Glycolic acid

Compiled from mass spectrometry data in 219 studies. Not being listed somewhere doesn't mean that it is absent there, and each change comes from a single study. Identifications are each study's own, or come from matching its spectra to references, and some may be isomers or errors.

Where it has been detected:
blood plasma (Homo sapiens)  21 studies
blood serum (Mus musculus)  18 studies
blood serum (Homo sapiens)  15 studies
liver (Mus musculus)  13 studies
blood plasma (Mus musculus)  12 studies
urine (Homo sapiens)  7 studies
feces (Mus musculus)  6 studies
cultured cells (Escherichia coli)  4 studies
feces (Homo sapiens)  4 studies
bone marrow-derived macrophages (Mus musculus)  4 studies
cultured cells (Saccharomyces cerevisiae)  4 studies
cerebrospinal fluid (Homo sapiens)  3 studies
saliva (Homo sapiens)  3 studies
CD8 T cells (Mus musculus)  3 studies
kidney (Mus musculus)  3 studies
heart (Mus musculus)  3 studies
leaf (Arabidopsis thaliana)  2 studies
blood serum (Canis lupus familiaris)  2 studies
leaf (Lactuca sativa)  2 studies
quadriceps muscle (Mus musculus)  2 studies
soleus muscle (Mus musculus)  2 studies
blood (Mus musculus)  2 studies
skeletal muscle (Mus musculus)  2 studies
brain (Mus musculus)  2 studies
cecum (Mus musculus)  2 studies
hippocampus (Mus musculus)  2 studies
cultured cells (Acinetobacter johnsonii)  1 study
cultured cells (Acinetobacter radioresistens)  1 study
whole animal (Aphaenogaster picea)  1 study
seedling (Arabidopsis thaliana)  1 study
shoot (Arabidopsis thaliana)  1 study
seedling shoots (Arabidopsis thaliana)  1 study
inflorescence (Arabidopsis thaliana)  1 study
root (Arabidopsis thaliana)  1 study
cultured cells (Auxenochlorella protothecoides)  1 study
blood serum (Bos indicus)  1 study
skeletal muscle (Bos taurus)  1 study
blood plasma (Bos taurus)  1 study
uterine fluid (Bos taurus)  1 study
hypocotyl explant (Brassica napus)  1 study
cultured cells (Breviolum minutum)  1 study
cultured cells (Candida albicans)  1 study
duodenum (Canis lupus familiaris)  1 study
ileum (Canis lupus familiaris)  1 study
colon (Canis lupus familiaris)  1 study
rectum (Canis lupus familiaris)  1 study
edible part (Capsicum annuum)  1 study
whole larvae (Centroptilum triangulifer)  1 study
protonema (Ceratodon purpureus)  1 study
cultured cells (Chlamydomonas reinhardtii)  1 study
root (Cynodon transvaalensis with Belonolaimus longicaudatus)  1 study
blood serum (Danio rerio)  1 study
whole body (Drosophila melanogaster)  1 study
head (Drosophila melanogaster)  1 study
colonized wood (Exidia glandulosa with Fagus sylvatica)  1 study
feces (Felis catus)  1 study
edible part (Fragaria x ananassa)  1 study
MDA-MB-468 cells (Homo sapiens)  1 study
HT-29 cells (Homo sapiens)  1 study
breast milk (Homo sapiens)  1 study
feces (Homo sapiens with microbial community)  1 study
jejunum lumen (Homo sapiens)  1 study
liver (Homo sapiens)  1 study
hPSC-derived Schwann cells (Homo sapiens)  1 study
BIN-67 cells (Homo sapiens)  1 study
cerebellum (Homo sapiens)  1 study
inferior temporal gyrus (Homo sapiens)  1 study
rectal tumor (Homo sapiens)  1 study
JHOC-5 cells (Homo sapiens)  1 study
A549 cells (Homo sapiens)  1 study
MIA PaCa-2 cells (Homo sapiens)  1 study
HEK293 cells (Homo sapiens)  1 study
HEK293T cells (Homo sapiens)  1 study
IMR-90 cells (Homo sapiens)  1 study
embryo (Hordeum vulgare)  1 study
pupa (Megachile rotundata)  1 study
brain (Mesocricetus auratus)  1 study
juvenile (Metacarcinus magister)  1 study
cultured cells (Microchloropsis gaditana)  1 study
blood plasma (Mirounga angustirostris)  1 study
colonized wood (Mucidula mucida with Fagus sylvatica)  1 study
gut (Mus musculus)  1 study
bone marrow (Mus musculus)  1 study
lung (Mus musculus)  1 study
feces (Mus musculus with Clostridia)  1 study
heart left ventricle (Mus musculus)  1 study
blood serum (Mus musculus with Pseudomonas aeruginosa)  1 study
kidney cortex (Mus musculus)  1 study
cecal contents (Mus musculus)  1 study
cecal contents (Mus musculus with Clostridium sporogenes)  1 study
feces (Mus musculus with Clostridium sporogenes)  1 study
urine (Mus musculus)  1 study
cecal contents (Mus musculus with Bacteroides thetaiotaomicron with Clostridium sporogenes with Escherichia coli)  1 study
cecal contents (Mus musculus with Bacteroides thetaiotaomicron with Clostridium sporogenes with Escherichia coli with Clostridioides difficile)  1 study
blood plasma (Mus musculus with Plasmodium chabaudi)  1 study
peritoneal macrophages (Mus musculus)  1 study
peritoneal macrophages (Mus musculus with Homo sapiens)  1 study
cecum (Mus musculus with Escherichia coli)  1 study
hematopoietic stem and progenitor cells (Mus musculus)  1 study
cecum (Mus musculus with microbial community)  1 study
heart ventricle (Mus musculus)  1 study
subcutaneous adipose tissue (Mus musculus)  1 study
blood CD8+ T cells (Mus musculus)  1 study
spleen and lymph node CD8+ T cells (Mus musculus)  1 study
cortex (Mus musculus)  1 study
dorsal vagal complex (Mus musculus)  1 study
brainstem (Mus musculus)  1 study
extraocular muscle (Mus musculus)  1 study
feces (Mus musculus with Limosilactobacillus reuteri)  1 study
extensor digitorum longus muscle (Mus musculus)  1 study
brown adipose tissue (Mus musculus)  1 study
3T3-L1 cells (Mus musculus)  1 study
leaf (Oryza sativa)  1 study
grain (Oryza sativa)  1 study
whole plant (Oryza sativa)  1 study
leaf (Panicum maximum)  1 study
fruit (Phoenix dactylifera)  1 study
leaf (Populus tremula x Populus tremuloides)  1 study
acorn (Quercus ilex)  1 study
leaf (Quercus ilex)  1 study
root (Quercus ilex)  1 study
hippocampus (Rattus norvegicus)  1 study
hypothalamus (Rattus norvegicus)  1 study
blood plasma (Rattus norvegicus)  1 study
duodenum (Rattus norvegicus)  1 study
ileum (Rattus norvegicus)  1 study
placenta (Rattus norvegicus)  1 study
brain (Rattus norvegicus)  1 study
H9c2 cells (Rattus norvegicus)  1 study
cerebrospinal fluid (Rattus norvegicus)  1 study
cerebral cortex (Rattus norvegicus)  1 study
bone mesenchymal stem cells (Rattus norvegicus)  1 study
cultured cells (Salmonella enterica)  1 study
cultured cells (Salmonella enterica subsp. enterica serovar Typhimurium)  1 study
ovary (Solanum lycopersicum)  1 study
seed (Solanum lycopersicum with Solanum pimpinellifolium)  1 study
blood plasma (Sorex araneus)  1 study
edible part (Spinacia oleracea)  1 study
cultured cells (Staphylococcus aureus)  1 study
cultured cells (Streptococcus gordonii)  1 study
cultured cells (Streptococcus mutans)  1 study
cultured cells (Streptococcus oralis)  1 study
feces (Sus scrofa)  1 study
feces (Sus scrofa with Escherichia coli)  1 study
liver (Sus scrofa)  1 study
cultured cells (Symbiodinium microadriaticum)  1 study
root (Thesium chinense)  1 study
haustorium (Thesium chinense)  1 study
flag leaf (Triticum aestivum)  1 study
seed (Vigna unguiculata)  1 study
tail (Xenopus tropicalis)  1 study
leaf (Zea mays)  1 study
endosperm (Zea mays)  1 study
kernel (Zea mays)  1 study
gut (microbial community with Mus musculus)  1 study
small intestine contents (microbial community with Mus musculus)  1 study
cecal contents (microbial community with Mus musculus)  1 study
dental plaque (microbial community with Homo sapiens)  1 study
feces (microbial community with Mus musculus)  1 study
feces (microbial community with Canis lupus familiaris)  1 study
feces (microbial community with Homo sapiens)  1 study
cultured cells (microbial community)  1 study

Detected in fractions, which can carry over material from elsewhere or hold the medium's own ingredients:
skeletal muscle, mitochondrial matrix (Mus musculus)  2 studies
skeletal muscle, extramitochondrial buffer (Mus musculus)  2 studies
cultured cells, culture medium (Acinetobacter johnsonii)  1 study
cultured cells, culture medium (Acinetobacter radioresistens)  1 study
cultured cells, culture medium (Escherichia coli)  1 study
cardiac fibroblasts, culture medium (Homo sapiens)  1 study
skeletal muscle, mitochondria (Mus musculus)  1 study
HL-1 cells, culture medium (Mus musculus)  1 study
reactor water, culture medium (microbial community)  1 study

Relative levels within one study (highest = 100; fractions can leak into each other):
Canis lupus familiaris: colon 100, rectum 92, ileum 28, duodenum 18
Quercus ilex: root 100, acorn 31, leaf 23

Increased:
mouse 3T3-L1 cells; Idh3b siRNA vs control siRNA, day 7 of differentiation: 1.6x (n=3)
human BIN-67 ovarian cancer cells; glutamine deprivation (24 h) vs untreated: 2x (n=4)
blood plasma of fasting northern elephant seals; 120 min vs 0 min of insulin infusion, late fasting: 1.5x (n=5)
cecal contents of specific-pathogen-free female BALB/c mice; fiber-rich diet vs fiber-free diet: 1.8x (n=4)
cecal contents of BALB/c mice colonized with a 14-member synthetic human gut microbiota vs cecal contents of germ-free BALB/c mice; 14SM colonization vs germ-free, both on fiber-free diet: 2.2x (n=4)
cells of Staphylococcus aureus hVISA strain MM66; VISA mutant 2 vs parent strain MM66: 1.9x (n=3)
feces of germ-free C57BL/6 mice; Clostridia consortium colonization vs germ-free: 3.6x (n=4)
H9c2 rat cardioblast cells; RSL3 (0.5 µM, 3 h) vs untreated: 2.6x (n=5)
shoots of 2-week-old Arabidopsis thaliana Col plants grown under high CO2; 12 h vs 2 min after shift from high CO2 to ambient air, cytGLYK line: 2.3x (n=3)
uterine fluid of Holstein dairy cows; cows with metritis vs matched cows without metritis, on the day of metritis diagnosis: 2.7x (n=52)

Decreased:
mouse 3T3-L1 cells; day 7 of differentiation vs day 0, control siRNA: 2x (n=3)
serum of mice; 8% hypoxia for 2 days vs normoxia: 1.9x (n=8)
serum of adult mice after cecal ligation and puncture vs serum of adult mice after sham surgery; cecal ligation and puncture vs sham surgery, both gavaged with 12C-serine: 2.5x (n=4)
serum of male C57BL/6 STAM-model mice at 7 weeks of age; STZ plus high-fat diet (STAM) vs control at 7 weeks of age: 2.5x (n=5)
serum of male C57BL/6 STAM-model mice at 10 weeks of age; STZ plus high-fat diet (STAM) vs control at 10 weeks of age: 2.4x (n=5)
bone marrow-derived macrophages from mice; LPS + IFN-gamma (18 h) vs untreated, in wild-type cells: 1.7x (n=4)
cecal contents of BALB/c mice colonized with a 14-member synthetic human gut microbiota; fiber-rich vs fiber-free diet, both colonized with 14SM: 1.6x (n=4)
Salmonella Typhimurium ATCC 14028 cells grown in Luria-Bertani medium; LPM virulence-inducing medium (4 h) vs LB rich medium: 4x (n=3)
Salmonella Typhimurium ATCC 14028 cells grown in Luria-Bertani medium; LPM virulence-inducing medium (20 h) vs LB rich medium: 8x (n=3)
Microchloropsis gaditana NIES 2587 cells grown in F/2 medium; high CO2 (3%) vs very-low CO2 (0.03%), 24 h: 5.6x (n=3)
feces of germ-free C57BL/6 mice; Escherichia coli colonization vs germ-free: quantified only in germ-free (n=3)
feces of healthy adult men; metformin vs control: 1.6x (n=20)
flag leaves of bread wheat cultivar Sonalika; high temperature vs control temperature, 7 days: 1.8x (n=6)
flag leaves of stay-green bread wheat genotype; high temperature vs control temperature, 10 days: 1.7x (n=6)
seeds of cowpea (Vigna unguiculata); germinated 24 h (30 °C, 6 h light, 110% water) vs soaked 5 h: 2.6x (n=3)

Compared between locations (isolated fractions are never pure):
intestinal contents of healthy adult dogs; colon vs ileum: 5.9x higher (n=6)
Quercus ilex; root vs leaf: 3.5x higher (n=3)